## Arabidopsis thaliana YY1 (Zinc finger transcription factor YY1)

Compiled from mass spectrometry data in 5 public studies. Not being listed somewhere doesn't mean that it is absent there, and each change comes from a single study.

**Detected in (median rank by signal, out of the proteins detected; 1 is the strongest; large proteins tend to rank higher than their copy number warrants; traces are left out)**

whole plant — #3000 of 10000 (1 study)

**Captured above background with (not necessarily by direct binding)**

anti-GFP pull-downs from nuclear extracts of induced inflorescences of Arabidopsis thaliana pSPL:SPL-GFP pAP1:AP1-GR ap1 cal plants at 9 days after induction vs nuclear extracts of induced inflorescences of Arabidopsis thaliana pSPL:SPL-GFP pAP1:AP1-GR ap1 cal plants at 9 days after induction | SPL-GFP anti-GFP pull-down vs input | 4.4-fold (n=4)
biotin-labelled streptavidin pull-downs from transgenic Arabidopsis thaliana seedlings expressing nuclear TurboID-YFP | histone H2B-TurboID pull-down vs nuclear TurboID-YFP control | 2.4-fold (n=3)
GFP-trap pull-downs from nuclei of Arabidopsis thaliana shoot tissue | CHR4 pull-down vs YFP alone | 8.1-fold (n=3)

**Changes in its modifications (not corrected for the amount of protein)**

T342 phosphorylation (Q2V3L3): Arabidopsis thaliana suspension cell cultures | phosphite vs phosphate-starved | 3.6-fold lower (n=3)
T357 phosphorylation (Q2V3L3): Arabidopsis thaliana suspension cell cultures | phosphite vs phosphate-starved | 4-fold lower (n=3)